**Protein content of adult mouse kidney (C57BL/6N, males and females combined) (1 to 329 of 1319)**

Whole kidneys were taken from adult C57BL/6N mice of both sexes, and their proteins were extracted and digested. Peptides from each animal carried a distinct isobaric tag and were analysed together in one multiplexed run. The values therefore reflect the combined kidney proteome of all animals.

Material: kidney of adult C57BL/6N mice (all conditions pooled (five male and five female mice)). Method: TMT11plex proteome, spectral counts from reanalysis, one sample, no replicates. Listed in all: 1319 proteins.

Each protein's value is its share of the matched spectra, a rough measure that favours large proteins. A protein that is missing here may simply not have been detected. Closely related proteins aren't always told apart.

| Gene | Protein id | Name | Abundance (%) |
| --- | --- | --- | --- |
| Lrp2 | A2ARV4 | Low-density lipoprotein receptor-related protein 2 | 0.9 |
| Alb | P07724 | Albumin | 0.69 |
| Atp5f1b | P56480 | ATP synthase F(1) complex catalytic subunit beta, mitochondrial | 0.52 |
| Pc | Q05920 | Pyruvate carboxylase, mitochondrial | 0.5 |
| Ass1 | P16460 | Argininosuccinate synthase | 0.47 |
| Atp1a1 | Q8VDN2 | Sodium/potassium-transporting ATPase subunit alpha-1 | 0.46 |
| Acsm2 | Q8K0L3 | Acyl-coenzyme A synthetase ACSM2, mitochondrial | 0.46 |
| Ehhadh | Q9DBM2 | Peroxisomal bifunctional enzyme | 0.46 |
| Actb | P60710 | Actin, cytoplasmic 1 | 0.45 |
| Tln1 | P26039 | Talin-1 | 0.44 |
| Atp5f1a | Q03265 | ATP synthase F(1) complex subunit alpha, mitochondrial | 0.44 |
| Aldh1l1 | Q8R0Y6 | Cytosolic 10-formyltetrahydrofolate dehydrogenase | 0.44 |
| Aco2 | Q99KI0 | Aconitate hydratase, mitochondrial | 0.4 |
| Gapdh | P16858 | Glyceraldehyde-3-phosphate dehydrogenase | 0.37 |
| Ogdh | Q60597 | 2-oxoglutarate dehydrogenase complex component E1 | 0.37 |
| Cat | P24270 | Catalase | 0.36 |
| Hspd1 | P63038 | 60 kDa heat shock protein, mitochondrial | 0.36 |
| Hadha | Q8BMS1 | Trifunctional enzyme subunit alpha, mitochondrial | 0.36 |
| Akr1a1 | Q9JII6 | Aldo-keto reductase family 1 member A1 | 0.35 |
| Hsp90ab1 | P11499 | Heat shock protein HSP 90-beta | 0.35 |
| Slc27a2 | O35488 | Long-chain fatty acid transport protein 2 | 0.34 |
| Aldob | Q91Y97 | Fructose-bisphosphate aldolase B | 0.33 |
| Eef2 | P58252 | Elongation factor 2 | 0.33 |
| Ezr | P26040 | Ezrin | 0.33 |
| Aldh2 | P47738 | Aldehyde dehydrogenase, mitochondrial | 0.31 |
| Hspa9 | P38647 | Stress-70 protein, mitochondrial | 0.31 |
| Acox1 | Q9R0H0 | Peroxisomal acyl-coenzyme A oxidase 1 | 0.31 |
| Pgk1 | P09411 | Phosphoglycerate kinase 1 | 0.31 |
| Dync1h1 | Q9JHU4 | Cytoplasmic dynein 1 heavy chain 1 | 0.31 |
| Aldh6a1 | Q9EQ20 | Methylmalonate-semialdehyde/malonate-semialdehyde dehydrogenase [acylating], mitochondrial | 0.3 |
| Idh2 | P54071 | Isocitrate dehydrogenase [NADP], mitochondrial | 0.3 |
| Tkt | P40142 | Transketolase | 0.3 |
| Fbp1 | Q9QXD6 | Fructose-1,6-bisphosphatase 1 | 0.29 |
| Slc25a5 | P51881 | ADP/ATP translocase 2 | 0.29 |
| Aco1 | P28271 | Cytoplasmic aconitate hydratase | 0.29 |
| Hspa8 | P63017 | Heat shock cognate 71 kDa protein | 0.29 |
| Idh1 | O88844 | Isocitrate dehydrogenase [NADP] cytoplasmic | 0.29 |
| Vil1 | Q62468 | Villin-1 | 0.29 |
| Eef1a1 | P10126 | Elongation factor 1-alpha 1 | 0.28 |
| Pkm | P52480 | Pyruvate kinase PKM | 0.27 |
| Acat1 | Q8QZT1 | Acetyl-CoA acetyltransferase, mitochondrial | 0.27 |
| Sardh | Q99LB7 | Sarcosine dehydrogenase, mitochondrial | 0.27 |
| Tubb4b | P68372 | Tubulin beta-4B chain | 0.27 |
| Mdh2 | P08249 | Malate dehydrogenase, mitochondrial | 0.26 |
| Vcp | Q01853 | Transitional endoplasmic reticulum ATPase | 0.26 |
| Cltc | Q68FD5 | Clathrin heavy chain 1 | 0.26 |
| Hadh | Q61425 | Hydroxyacyl-coenzyme A dehydrogenase, mitochondrial | 0.26 |
| Sptan1 | P16546 | Spectrin alpha chain, non-erythrocytic 1 | 0.26 |
| Vcl | Q64727 | Vinculin | 0.26 |
| Eno1 | P17182 | Alpha-enolase | 0.26 |
| Glud1 | P26443 | Glutamate dehydrogenase 1, mitochondrial | 0.26 |
| Selenbp1 | P17563 | Methanethiol oxidase | 0.25 |
| Hspa5 | P20029 | Endoplasmic reticulum chaperone BiP | 0.25 |
| Acadm | P45952 | Medium-chain specific acyl-CoA dehydrogenase, mitochondrial | 0.24 |
| Anpep | P97449 | Aminopeptidase N | 0.24 |
| Atp6v1a | P50516 | V-type proton ATPase catalytic subunit A | 0.24 |
| Ldhb | P16125 | L-lactate dehydrogenase B chain | 0.24 |
| Acaa2 | Q8BWT1 | 3-ketoacyl-CoA thiolase, mitochondrial | 0.24 |
| Hbb-bs | A8DUK4 | Beta-globin | 0.24 |
| Got2 | P05202 | Aspartate aminotransferase, mitochondrial | 0.24 |
| Sord | Q64442 | Sorbitol dehydrogenase | 0.24 |
| Gstm1 | P10649 | Glutathione S-transferase Mu 1 | 0.24 |
| Fasn | P19096 | Fatty acid synthase | 0.23 |
| Aldh4a1 | Q8CHT0 | Delta-1-pyrroline-5-carboxylate dehydrogenase, mitochondrial | 0.23 |
| P4hb | P09103 | Protein disulfide-isomerase | 0.23 |
| Pck1 | Q9Z2V4 | Phosphoenolpyruvate carboxykinase, cytosolic [GTP] | 0.23 |
| Mthfd1 | Q922D8 | C-1-tetrahydrofolate synthase, cytoplasmic | 0.23 |
| Ldha | P06151 | L-lactate dehydrogenase A chain | 0.23 |
| Tuba1b | P05213 | Tubulin alpha-1B chain | 0.23 |
| Sptbn1 | Q62261 | Spectrin beta chain, non-erythrocytic 1 | 0.23 |
| Etfa | Q99LC5 | Electron transfer flavoprotein subunit alpha, mitochondrial | 0.22 |
| Abat | P61922 | 4-aminobutyrate aminotransferase, mitochondrial | 0.22 |
| Tkfc | Q8VC30 | Triokinase/FMN cyclase | 0.22 |
| Cyp4b1 | Q64462 | Cytochrome P450 4B1 | 0.22 |
| Gatm | Q9D964 | Glycine amidinotransferase, mitochondrial | 0.22 |
| Hk1 | P17710 | Hexokinase-1 | 0.22 |
| Gpi | P06745 | Glucose-6-phosphate isomerase | 0.22 |
| Hsp90b1 | P08113 | Endoplasmin | 0.22 |
| Flna | Q8BTM8 | Filamin-A | 0.22 |
| Ndufs1 | Q91VD9 | NADH-ubiquinone oxidoreductase 75 kDa subunit, mitochondrial | 0.22 |
| Acsl1 | P41216 | Long-chain-fatty-acid--CoA ligase 1 | 0.22 |
| Tf | Q921I1 | Serotransferrin | 0.22 |
| Ldhd | Q7TNG8 | Probable D-lactate dehydrogenase, mitochondrial | 0.22 |
| Fh | P97807 | Fumarate hydratase, mitochondrial | 0.22 |
| Oxct1 | Q9D0K2 | Succinyl-CoA:3-ketoacid coenzyme A transferase 1, mitochondrial | 0.22 |
| Pcca | Q91ZA3 | Propionyl-CoA carboxylase alpha chain, mitochondrial | 0.22 |
| Sdha | Q8K2B3 | Succinate dehydrogenase [ubiquinone] flavoprotein subunit, mitochondrial | 0.22 |
| Pdia3 | P27773 | Protein disulfide-isomerase A3 | 0.22 |
| Me1 | P06801 | NADP-dependent malic enzyme | 0.22 |
| Gk | Q64516 | Glycerol kinase | 0.21 |
| Myh9 | Q8VDD5 | Myosin-9 | 0.21 |
| Tpi1 | P17751 | Triosephosphate isomerase | 0.21 |
| Prdx1 | P35700 | Peroxiredoxin-1 | 0.21 |
| Pah | P16331 | Phenylalanine-4-hydroxylase | 0.21 |
| Hba-a1 | Q91VB8 | Alpha globin 1 | 0.21 |
| Sult1d1 | Q3UZZ6 | Sulfotransferase 1 family member D1 | 0.21 |
| Anxa6 | P14824 | Annexin A6 | 0.21 |
| Ces1d | Q8VCT4 | Carboxylesterase 1D | 0.21 |
| Pccb | Q99MN9 | Propionyl-CoA carboxylase beta chain, mitochondrial | 0.2 |
| Keg1 | Q9DCY0 | Glycine N-acyltransferase-like protein Keg1 | 0.2 |
| Ephx2 | P34914 | Bifunctional epoxide hydrolase 2 | 0.2 |
| Pdzk1 | Q9JIL4 | Na(+)/H(+) exchange regulatory cofactor NHE-RF3 | 0.2 |
| Lap3 | Q9CPY7 | Cytosol aminopeptidase | 0.2 |
| Aass | Q99K67 | Alpha-aminoadipic semialdehyde synthase, mitochondrial | 0.2 |
| Hsp90aa1 | P07901 | Heat shock protein HSP 90-alpha | 0.2 |
| Calb1 | P12658 | Calbindin | 0.2 |
| Cs | Q9CZU6 | Citrate synthase, mitochondrial | 0.2 |
| Glyat | Q91XE0 | Glycine N-acyltransferase | 0.2 |
| Aldh9a1 | Q9JLJ2 | 4-trimethylaminobutyraldehyde dehydrogenase | 0.2 |
| Gpd1 | P13707 | Glycerol-3-phosphate dehydrogenase [NAD(+)], cytoplasmic | 0.19 |
| Aldoa | P05064 | Fructose-bisphosphate aldolase A | 0.19 |
| Flnb | Q80X90 | Filamin-B | 0.19 |
| Mdh1 | P14152 | Malate dehydrogenase, cytoplasmic | 0.19 |
| Ahcy | P50247 | Adenosylhomocysteinase | 0.19 |
| Chdh | Q8BJ64 | Choline dehydrogenase, mitochondrial | 0.18 |
| Sucla2 | Q9Z2I9 | Succinate--CoA ligase [ADP-forming] subunit beta, mitochondrial | 0.18 |
| Calr | P14211 | Calreticulin | 0.18 |
| Mccc1 | Q99MR8 | Methylcrotonoyl-CoA carboxylase subunit alpha, mitochondrial | 0.18 |
| Aifm1 | Q9Z0X1 | Apoptosis-inducing factor 1, mitochondrial | 0.18 |
| Lonp1 | Q8CGK3 | Lon protease homolog, mitochondrial | 0.18 |
| Vwa8 | Q8CC88 | von Willebrand factor A domain-containing protein 8 | 0.18 |
| Prdx5 | P99029 | Peroxiredoxin-5, mitochondrial | 0.18 |
| Cubn | Q9JLB4 | Cubilin | 0.18 |
| Etfdh | Q921G7 | Electron transfer flavoprotein-ubiquinone oxidoreductase, mitochondrial | 0.18 |
| Akr1c21 | Q91WR5 | Aldo-keto reductase family 1 member C21 | 0.18 |
| Atp6v1b2 | P62814 | V-type proton ATPase subunit B, brain isoform | 0.17 |
| Acadl | P51174 | Long-chain specific acyl-CoA dehydrogenase, mitochondrial | 0.17 |
| Asl | Q91YI0 | Argininosuccinate lyase | 0.17 |
| Hgd | O09173 | Homogentisate 1,2-dioxygenase | 0.17 |
| Mep1a | P28825 | Meprin A subunit alpha | 0.17 |
| Uba1 | Q02053 | Ubiquitin-like modifier-activating enzyme 1 | 0.17 |
| Msn | P26041 | Moesin | 0.17 |
| Aldh7a1 | Q9DBF1 | Alpha-aminoadipic semialdehyde dehydrogenase | 0.17 |
| Suclg2 | Q9Z2I8 | Succinate--CoA ligase [GDP-forming] subunit beta, mitochondrial | 0.17 |
| Gdi2 | Q61598 | Rab GDP dissociation inhibitor beta | 0.17 |
| Lrpprc | Q6PB66 | Leucine-rich PPR motif-containing protein, mitochondrial | 0.17 |
| Mmut | P16332 | Methylmalonyl-CoA mutase, mitochondrial | 0.17 |
| Ywhaz | P63101 | 14-3-3 protein zeta/delta | 0.17 |
| Hsd17b4 | P51660 | Peroxisomal multifunctional enzyme type 2 | 0.17 |
| Cryz | P47199 | Quinone oxidoreductase | 0.17 |
| Fah | P35505 | Fumarylacetoacetase | 0.17 |
| Acadvl | P50544 | Very long-chain specific acyl-CoA dehydrogenase, mitochondrial | 0.17 |
| Q91V76 | Q91V76 | Ester hydrolase C11orf54 homolog | 0.16 |
| Immt | Q8CAQ8 | MICOS complex subunit Mic60 | 0.16 |
| Aldh8a1 | Q8BH00 | 2-aminomuconic semialdehyde dehydrogenase | 0.16 |
| Cndp2 | Q9D1A2 | Cytosolic non-specific dipeptidase | 0.16 |
| Gsta2 | P10648 | Glutathione S-transferase A2 | 0.16 |
| Hadhb | Q99JY0 | Trifunctional enzyme subunit beta, mitochondrial | 0.16 |
| Pipox | Q9D826 | Peroxisomal sarcosine oxidase | 0.16 |
| Crot | Q9DC50 | Peroxisomal carnitine O-octanoyltransferase | 0.16 |
| Aadat | Q9WVM8 | Kynurenine/alpha-aminoadipate aminotransferase, mitochondrial | 0.16 |
| Acsm3 | Q3UNX5 | Acyl-coenzyme A synthetase ACSM3, mitochondrial | 0.15 |
| Ces1f | Q91WU0 | Carboxylesterase 1F | 0.15 |
| Trap1 | Q9CQN1 | Heat shock protein 75 kDa, mitochondrial | 0.15 |
| Anxa5 | P48036 | Annexin A5 | 0.15 |
| Esd | Q9R0P3 | S-formylglutathione hydrolase | 0.15 |
| Acss1 | Q99NB1 | Acetyl-coenzyme A synthetase 2-like, mitochondrial | 0.15 |
| Idh3a | Q9D6R2 | Isocitrate dehydrogenase [NAD] subunit alpha, mitochondrial | 0.15 |
| Acsm1 | Q91VA0 | Acyl-coenzyme A synthetase ACSM1, mitochondrial | 0.15 |
| Etfb | Q9DCW4 | Electron transfer flavoprotein subunit beta | 0.15 |
| Nudt19 | P11930 | Acyl-coenzyme A diphosphatase NUDT19 | 0.15 |
| Ivd | Q9JHI5 | Isovaleryl-CoA dehydrogenase, mitochondrial | 0.15 |
| Acads | Q07417 | Short-chain specific acyl-CoA dehydrogenase, mitochondrial | 0.15 |
| Cpt2 | P52825 | Carnitine O-palmitoyltransferase 2, mitochondrial | 0.15 |
| Ppia | P17742 | Peptidyl-prolyl cis-trans isomerase A | 0.15 |
| Cryl1 | Q99KP3 | Lambda-crystallin homolog | 0.15 |
| Dld | O08749 | Dihydrolipoyl dehydrogenase, mitochondrial | 0.15 |
| Tpm3-rs7 | D3Z2H9 | Tropomyosin 3, related sequence 7 | 0.15 |
| Papss2 | O88428 | Bifunctional 3'-phosphoadenosine 5'-phosphosulfate synthase 2 | 0.15 |
| Ggt1 | Q60928 | Glutathione hydrolase 1 proenzyme | 0.15 |
| Khk | P97328 | Ketohexokinase | 0.15 |
| Slc3a1 | Q91WV7 | Amino acid transporter heavy chain SLC3A1 | 0.14 |
| Acaa1b | Q8VCH0 | 3-ketoacyl-CoA thiolase B, peroxisomal | 0.14 |
| Pdha1 | P35486 | Pyruvate dehydrogenase E1 component subunit alpha, somatic form, mitochondrial | 0.14 |
| Ca3 | P16015 | Carbonic anhydrase 3 | 0.14 |
| Got1 | P05201 | Aspartate aminotransferase, cytoplasmic | 0.14 |
| Uqcrc2 | Q9DB77 | Cytochrome b-c1 complex subunit 2, mitochondrial | 0.14 |
| Uqcrc1 | Q9CZ13 | Cytochrome b-c1 complex subunit 1, mitochondrial | 0.14 |
| Oat | P29758 | Ornithine aminotransferase, mitochondrial | 0.14 |
| Atp5po | Q9DB20 | ATP synthase peripheral stalk subunit OSCP, mitochondrial | 0.14 |
| Rdx | P26043 | Radixin | 0.14 |
| Ugt1a7 | Q6ZQM8 | UDP-glucuronosyltransferase 1A7 | 0.14 |
| Shmt2 | Q9CZN7 | Serine hydroxymethyltransferase, mitochondrial | 0.14 |
| Hao2 | Q9NYQ2 | 2-Hydroxyacid oxidase 2 | 0.14 |
| Akr7a2 | Q8CG76 | Aflatoxin B1 aldehyde reductase member 2 | 0.13 |
| Decr1 | Q9CQ62 | 2,4-dienoyl-CoA reductase [(3E)-enoyl-CoA-producing], mitochondrial | 0.13 |
| Adh1 | P00329 | Alcohol dehydrogenase 1 | 0.13 |
| Gss | P51855 | Glutathione synthetase | 0.13 |
| Mccc2 | Q3ULD5 | Methylcrotonoyl-CoA carboxylase beta chain, mitochondrial | 0.13 |
| Pter | Q60866 | N-acetyltaurine hydrolase | 0.13 |
| Opa1 | P58281 | Dynamin-like GTPase OPA1, mitochondrial | 0.13 |
| Cpt1a | P97742 | Carnitine O-palmitoyltransferase 1, liver isoform | 0.13 |
| Anxa2 | P07356 | Annexin A2 | 0.13 |
| Acy3 | Q91XE4 | N-acyl-aromatic-L-amino acid amidohydrolase (carboxylate-forming) | 0.13 |
| Tufm | Q8BFR5 | Elongation factor Tu, mitochondrial | 0.13 |
| Rab1a | P62821 | Ras-related protein Rab-1A | 0.13 |
| Bphl | Q8R164 | Serine hydrolase BPHL | 0.13 |
| Echs1 | Q8BH95 | Enoyl-CoA hydratase, mitochondrial | 0.13 |
| Wdr1 | O88342 | WD repeat-containing protein 1 | 0.13 |
| Ca2 | P00920 | Carbonic anhydrase 2 | 0.13 |
| Por | P37040 | NADPH--cytochrome P450 reductase | 0.13 |
| Taldo1 | Q93092 | Transaldolase | 0.13 |
| Aldh5a1 | Q8BWF0 | Succinate-semialdehyde dehydrogenase, mitochondrial | 0.12 |
| Ehd1 | Q9WVK4 | EH domain-containing protein 1 | 0.12 |
| Adh5 | P28474 | Alcohol dehydrogenase class-3 | 0.12 |
| Dlat | Q8BMF4 | Dihydrolipoyllysine-residue acetyltransferase component of pyruvate dehydrogenase complex, mitochondrial | 0.12 |
| Ak3 | Q9WTP7 | GTP:AMP phosphotransferase AK3, mitochondrial | 0.12 |
| Hspa4 | Q61316 | Heat shock 70 kDa protein 4 | 0.12 |
| Suclg1 | Q9WUM5 | Succinate--CoA ligase [ADP/GDP-forming] subunit alpha, mitochondrial | 0.12 |
| Acly | Q91V92 | ATP-citrate synthase | 0.12 |
| Pgd | Q9DCD0 | 6-phosphogluconate dehydrogenase, decarboxylating | 0.12 |
| Ndufv1 | Q91YT0 | NADH dehydrogenase [ubiquinone] flavoprotein 1, mitochondrial | 0.12 |
| Hibadh | Q99L13 | 3-hydroxyisobutyrate dehydrogenase, mitochondrial | 0.12 |
| Pdhb | Q9D051 | Pyruvate dehydrogenase E1 component subunit beta, mitochondrial | 0.12 |
| Cbr1 | P48758 | Carbonyl reductase [NADPH] 1 | 0.12 |
| Atp5f1c | Q91VR2 | ATP synthase F(1) complex subunit gamma, mitochondrial | 0.12 |
| Amacr | O09174 | Alpha-methylacyl-CoA racemase | 0.12 |
| Hmgcl | P38060 | Hydroxymethylglutaryl-CoA lyase, mitochondrial | 0.12 |
| Acot1 | O55137 | Acyl-coenzyme A thioesterase 1 | 0.12 |
| Atp5pb | Q9CQQ7 | ATP synthase peripheral stalk subunit b, mitochondrial | 0.12 |
| Atp1b1 | P14094 | Sodium/potassium-transporting ATPase subunit beta-1 | 0.12 |
| Nherf1 | P70441 | Na(+)/H(+) exchange regulatory cofactor NHE-RF1 | 0.12 |
| Ndufa10 | Q99LC3 | NADH dehydrogenase [ubiquinone] 1 alpha subcomplex subunit 10, mitochondrial | 0.12 |
| Dmgdh | Q9DBT9 | Dimethylglycine dehydrogenase, mitochondrial | 0.12 |
| Prodh | Q9WU79 | Proline dehydrogenase 1, mitochondrial | 0.12 |
| Slc25a3 | Q8VEM8 | Solute carrier family 25 member 3 | 0.12 |
| Akr1b1 | P45376 | Aldo-keto reductase family 1 member B1 | 0.12 |
| Rida | P52760 | 2-iminobutanoate/2-iminopropanoate deaminase | 0.12 |
| Gcdh | Q60759 | Glutaryl-CoA dehydrogenase, mitochondrial | 0.12 |
| Prdx6 | O08709 | Peroxiredoxin-6 | 0.12 |
| Ndrg1 | Q62433 | Protein NDRG1 | 0.12 |
| Sod1 | P08228 | Superoxide dismutase [Cu-Zn] | 0.12 |
| Hnrnpu | Q8VEK3 | Heterogeneous nuclear ribonucleoprotein U | 0.12 |
| Cct5 | P80316 | T-complex protein 1 subunit epsilon | 0.12 |
| Slc12a1 | P55014 | Solute carrier family 12 member 1 | 0.11 |
| Pebp1 | P70296 | Phosphatidylethanolamine-binding protein 1 | 0.11 |
| Slc25a13 | Q9QXX4 | Electrogenic aspartate/glutamate antiporter SLC25A13, mitochondrial | 0.11 |
| Cryzl2 | Q3UNZ8 | Quinone oxidoreductase-like protein 2 | 0.11 |
| Cfl1 | P18760 | Cofilin-1 | 0.11 |
| Sod2 | P09671 | Superoxide dismutase [Mn], mitochondrial | 0.11 |
| Scp2 | P32020 | Sterol carrier protein 2 | 0.11 |
| Letm1 | Q9Z2I0 | Mitochondrial proton/calcium exchanger protein | 0.11 |
| Enpep | P16406 | Glutamyl aminopeptidase | 0.11 |
| Ak2 | Q9WTP6 | Adenylate kinase 2, mitochondrial | 0.11 |
| Gstz1 | Q9WVL0 | Maleylacetoacetate isomerase | 0.11 |
| Mep1b | Q61847 | Meprin A subunit beta | 0.11 |
| Ywhae | P62259 | 14-3-3 protein epsilon | 0.11 |
| Tagln2 | Q9WVA4 | Transgelin-2 | 0.11 |
| Eif3a | P23116 | Eukaryotic translation initiation factor 3 subunit A | 0.11 |
| Ndufa9 | Q9DC69 | NADH dehydrogenase [ubiquinone] 1 alpha subcomplex subunit 9, mitochondrial | 0.11 |
| Sdhb | Q9CQA3 | Succinate dehydrogenase [ubiquinone] iron-sulfur subunit, mitochondrial | 0.11 |
| Csad | Q9DBE0 | Cysteine sulfinic acid decarboxylase | 0.11 |
| Atp6v1h | Q8BVE3 | V-type proton ATPase subunit H | 0.11 |
| Acox3 | Q9EPL9 | Peroxisomal acyl-coenzyme A oxidase 3 | 0.11 |
| Acox2 | Q9QXD1 | Peroxisomal acyl-coenzyme A oxidase 2 | 0.11 |
| Oplah | Q8K010 | 5-oxoprolinase | 0.11 |
| Glul | P15105 | Glutamine synthetase | 0.11 |
| Cth | Q8VCN5 | Cystathionine gamma-lyase | 0.11 |
| Slc4a4 | O88343 | Electrogenic sodium bicarbonate cotransporter 1 | 0.11 |
| Hmgb1 | P63158 | High mobility group protein B1 | 0.11 |
| Clybl | Q8R4N0 | Citramalyl-CoA lyase, mitochondrial | 0.1 |
| Dbt | P53395 | Lipoamide acyltransferase component of branched-chain alpha-keto acid dehydrogenase complex, mitochondrial | 0.1 |
| Rps3 | P62908 | Small ribosomal subunit protein uS3 | 0.1 |
| Park7 | Q99LX0 | Parkinson disease protein 7 homolog | 0.1 |
| Iars2 | Q8BIJ6 | Isoleucine--tRNA ligase, mitochondrial | 0.1 |
| Vdac1 | Q60932 | Non-selective voltage-gated ion channel VDAC1 | 0.1 |
| Ppa2 | Q91VM9 | Inorganic pyrophosphatase 2, mitochondrial | 0.1 |
| Gpx1 | P11352 | Glutathione peroxidase 1 | 0.1 |
| Phb1 | P67778 | Prohibitin 1 | 0.1 |
| Acad10 | Q8K370 | Acyl-CoA dehydrogenase family member 10 | 0.1 |
| Ces2c | Q91WG0 | Acylcarnitine hydrolase | 0.1 |
| Idh3b | Q91VA7 | Isocitrate dehydrogenase | 0.1 |
| Hspe1 | Q64433 | 10 kDa heat shock protein, mitochondrial | 0.1 |
| Bpnt1 | Q9Z0S1 | 3'(2'),5'-bisphosphate nucleotidase 1 | 0.1 |
| Ndufs2 | Q91WD5 | NADH dehydrogenase [ubiquinone] iron-sulfur protein 2, mitochondrial | 0.1 |
| Bdh1 | Q80XN0 | D-beta-hydroxybutyrate dehydrogenase, mitochondrial | 0.098 |
| Gatd3 | Q9D172 | Glutamine amidotransferase-like class 1 domain-containing protein 3, mitochondrial | 0.098 |
| Dglucy | Q8BH86 | D-glutamate cyclase, mitochondrial | 0.098 |
| Prdx2 | Q61171 | Peroxiredoxin-2 | 0.098 |
| Ppp2r1a | Q76MZ3 | Serine/threonine-protein phosphatase 2A 65 kDa regulatory subunit A alpha isoform | 0.098 |
| Sqor | Q9R112 | Sulfide:quinone oxidoreductase, mitochondrial | 0.098 |
| Fabp4 | P04117 | Fatty acid-binding protein, adipocyte | 0.098 |
| Gnb2 | P62880 | Guanine nucleotide-binding protein G(I)/G(S)/G(T) subunit beta-2 | 0.098 |
| Dlst | Q9D2G2 | Dihydrolipoyllysine-residue succinyltransferase component of 2-oxoglutarate dehydrogenase complex, mitochondrial | 0.098 |
| Pgam1 | Q9DBJ1 | Phosphoglycerate mutase 1 | 0.098 |
| Ganab | Q8BHN3 | Neutral alpha-glucosidase AB | 0.098 |
| Xpnpep1 | Q6P1B1 | Xaa-Pro aminopeptidase 1 | 0.098 |
| Lactb2 | Q99KR3 | Endoribonuclease LACTB2 | 0.098 |
| Hnrnpk | P61979 | Heterogeneous nuclear ribonucleoprotein K | 0.098 |
| Sec31a | Q3UPL0 | Protein transport protein Sec31A | 0.098 |
| Stip1 | Q60864 | Stress-induced-phosphoprotein 1 | 0.098 |
| Pabpc1 | P29341 | Polyadenylate-binding protein 1 | 0.094 |
| Inmt | P40936 | Indolethylamine N-methyltransferase | 0.094 |
| Iah1 | Q9DB29 | Isoamyl acetate-hydrolyzing esterase 1 homolog | 0.094 |
| Cap1 | P40124 | Adenylyl cyclase-associated protein 1 | 0.094 |
| Hibch | Q8QZS1 | 3-hydroxyisobutyryl-CoA hydrolase, mitochondrial | 0.094 |
| Acad11 | Q80XL6 | Acyl-CoA dehydrogenase family member 11 | 0.094 |
| Cct6a | P80317 | T-complex protein 1 subunit zeta | 0.094 |
| Nme2 | Q01768 | Nucleoside diphosphate kinase B | 0.094 |
| Agxt2 | Q3UEG6 | Alanine--glyoxylate aminotransferase 2, mitochondrial | 0.094 |
| Pgm1 | Q9D0F9 | Phosphoglucomutase-1 | 0.094 |
| Rpl4 | Q9D8E6 | Large ribosomal subunit protein uL4 | 0.094 |
| Cct2 | P80314 | T-complex protein 1 subunit beta | 0.094 |
| Pecr | Q99MZ7 | Peroxisomal trans-2-enoyl-CoA reductase | 0.094 |
| Ugt3a2 | Q8JZZ0 | UDP-glucuronosyltransferase 3A2 | 0.094 |
| Ech1 | O35459 | Delta(3,5)-Delta(2,4)-dienoyl-CoA isomerase, mitochondrial | 0.094 |
| Psap | Q61207 | Prosaposin | 0.094 |
| Fmo1 | P50285 | Flavin-containing monooxygenase 1 | 0.094 |
| Eci1 | P42125 | Enoyl-CoA delta isomerase 1, mitochondrial | 0.094 |
| Apeh | Q8R146 | Acylamino-acid-releasing enzyme | 0.094 |
| Dpysl2 | O08553 | Dihydropyrimidinase-related protein 2 | 0.094 |
| Rpl7 | P14148 | Large ribosomal subunit protein uL30 | 0.094 |
| Slc3a2 | P10852 | Amino acid transporter heavy chain SLC3A2 | 0.089 |
| Dbi | P31786 | Acyl-CoA-binding protein | 0.089 |
| Rps2 | P25444 | Small ribosomal subunit protein uS5 | 0.089 |
| Fahd1 | Q8R0F8 | Oxaloacetate tautomerase FAHD1, mitochondrial | 0.089 |
| Mme | Q61391 | Neprilysin | 0.089 |
| Acadsb | Q9DBL1 | Short/branched chain specific acyl-CoA dehydrogenase, mitochondrial | 0.089 |
| Susd2 | Q9DBX3 | Sushi domain-containing protein 2 | 0.089 |
| Abhd14b | Q8VCR7 | Putative protein-lysine deacylase ABHD14B | 0.089 |
| Atp2a2 | O55143 | Sarcoplasmic/endoplasmic reticulum calcium ATPase 2 | 0.089 |
| Grhpr | Q91Z53 | Glyoxylate reductase/hydroxypyruvate reductase | 0.089 |
| Acsm5 | Q8BGA8 | Acyl-coenzyme A synthetase ACSM5, mitochondrial | 0.089 |
| Atp6v1e1 | P50518 | V-type proton ATPase subunit E 1 | 0.089 |
| Atp5pd | Q9DCX2 | ATP synthase peripheral stalk subunit d, mitochondrial | 0.089 |
| Coasy | Q9DBL7 | Bifunctional coenzyme A synthase | 0.089 |
| Arf1 | P84078 | ADP-ribosylation factor 1 | 0.089 |
| Akr1c14 | Q91WT7 | 3-alpha-hydroxysteroid dehydrogenase type 1 | 0.089 |
| Gsr | P47791 | Glutathione reductase, mitochondrial | 0.089 |

The endocytic receptor megalin (Lrp2), which recovers filtered proteins in the proximal tubule, ranks first. It is joined by proximal-tubule enzymes and transporters such as Acsm2, Slc27a2 and the brush-border proteins villin and ezrin. Gluconeogenic enzymes (pyruvate carboxylase, fructose-1,6-bisphosphatase) are also prominent, while albumin comes partly from blood and glomerular filtrate.